**RARA (Retinoic acid receptor alpha) in Homo sapiens**

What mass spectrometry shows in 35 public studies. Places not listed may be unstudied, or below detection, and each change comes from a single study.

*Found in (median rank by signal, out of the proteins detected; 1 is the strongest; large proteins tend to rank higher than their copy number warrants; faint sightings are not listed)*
  iPSC-derived cardiomyocytes | #3200 of 6000 (1 study)
  HFFF-TERT fibroblasts (Homo sapiens with human cytomegalovirus) | #3500 of 5800 (1 study)
  MM.1S cells | #4400 of 8300 (1 study)
  THP-1 cells | #3800 of 5900 (1 study)
  Merkel cell carcinoma xenograft tumor (Homo sapiens with Mus musculus) | #5600 of 11000 (1 study)
  MCF7 cells | #4400 of 6600 (3 studies, 4100 to 5200)
  JJN-3 cells | #5000 of 8400 (1 study)
  HaCaT cells | #4500 of 6600 (1 study)
  U2OS cells | #4500 of 6700 (1 study)
  MCF7 and T47D cells | #5000 of 7400 (1 study)
  lymphoma cell lines | #5900 of 9100 (1 study)
  MDA-MB-468 cells | #7000 of 11000 (1 study)
  1321N1 cells | #7400 of 11000 (1 study)

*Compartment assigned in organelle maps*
  nucleosol | HCC827 cells, MCF7 cells, NCI-H322 cells
  nucleus | NCI-H1568 cells, NCI-H1975 cells, NCI-H2009 cells

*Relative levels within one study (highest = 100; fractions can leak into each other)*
  SK-BR-3 cells 100, MCF7 cells 85, LCC2 cells 77, HCC1569 cells 43, down to BT-549 cells 25
  T47D cells 100, MCF7 cells 89, MDA-MB-157 cells 55, HCC1419 cells 53, down to SUM149PT cells 32
  ALL-PO cells 100, COG-LL-356h cells 96, TALL-104 cells 74, ALL-SIL cells 70, down to HAL-01 cells 20

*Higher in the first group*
  MG132 (from 2 h after infection) vs no MG132, in vaccinia virus infection at 12 h — human HFFF-TERT fibroblasts — 3.2× (n=3)
  day 12 vs day 0 of neuronal differentiation — H9 human embryonic stem cells differentiating into induced neurons by NGN2 induction — 1.4× (n=2)
  JNJ-64619178 plus indisulam (96 h) vs DMSO — human PSN1 pancreatic cancer cells — 1.5× (n=8)

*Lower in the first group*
  20 µM E2 vs untreated — human BT474 breast cancer cells — 2.6× (n=4)
  covalent PIN1 inhibitor CL41 vs DMSO — cultured human cells — 1.5× (n=2)
  covalent PIN1 inhibitor CL71 vs DMSO — cultured human cells — 1.5× (n=2)
  miR-34a vs negative control siRNA — human HEK293T cells — 1.5× (n=5)
  vaccinia virus 12 h vs 18 h mock — human HFFF-TERT fibroblasts — 2.4× (n=3)
  vaccinia virus 18 h vs 18 h mock — human HFFF-TERT fibroblasts — 2.9× (n=3)
  replicative senescent vs proliferative, both ATP-supplemented — NP-40-insoluble fraction of human IMR90 lung fibroblasts — 1.7× (n=4)
  Inflachromene (5 days) vs untreated — proliferative early-passage human IMR90 lung fibroblasts — 3× (n=3)
  day 14 of neuronal induction vs undifferentiated iPSCs — human iPSC-derived cells carrying doxycycline-inducible NGN2, cultured feeder-free — 4.1× (n=3)
  day 3 of neuronal differentiation vs undifferentiated iPSCs — human KOLF2.1J iPSCs differentiated into neurons in culture — quantified only in day 0 (n=5)
  tamoxifen-resistant (TAMR) cells with 4-hydroxytamoxifen vs parental cells in normal medium — human MCF7 breast cancer cells — 1.7× (n=3)
  long-term estrogen deprivation vs parental regular medium — human MCF7 breast cancer cells — 1.8× (n=3)
  palbociclib (7 days) vs DMSO, in serum-containing medium — human MDA-MB-231 breast cancer cells — 1.7× (n=2)
  E14 (1 µM, 18 h) vs DMSO — human MM.1S multiple myeloma cells — 3× (n=4)
  ALKAL2 with lorlatinib vs ALKAL2 alone, 24 h — human NB1 neuroblastoma cells — 1.4× (n=2)
  vvDD-IL15 vaccinia virus infection vs mock — human PANC-1 pancreatic carcinoma cells — 1.5× (n=4)
  vvDD-IL2 vaccinia virus infection vs mock — human PANC-1 pancreatic carcinoma cells — 1.8× (n=4)
  10 µM TBBPA vs DMSO (8 days) — in vitro differentiated human SGBS adipocytes — quantified only in DMSO 8 days (n=4)
  10 µM TCBPS vs DMSO (8 days) — in vitro differentiated human SGBS adipocytes — quantified only in DMSO 8 days (n=4)
  DYRK1A inhibitor SM13797 (24 h) vs DMSO — human THP-1 cells — 1.4× (n=3)

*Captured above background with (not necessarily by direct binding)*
  IQGAP3 promoter region 2 DNA pull-down vs control pull-down — biotinylated DNA pull-downs from nuclear extracts of human glioblastoma stem cells — quantified only in promoter region 2 (n=2)
  C/EBPα p42-BirA vs BirA alone — neutravidin pull-downs of biotinylated proteins from human NB4 cells expressing BirA ligase — 8× (n=8)
  C/EBPα p30-BirA vs BirA alone — neutravidin pull-downs of biotinylated proteins from human NB4 cells expressing BirA ligase — 5.7× (n=4)

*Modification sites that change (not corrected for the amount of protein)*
  K128 acetylation (P10276): HDAC3 knockout with catalytically inactive HDAC3 vs wild type — human HAP1 cells — 1.5× higher (n=3)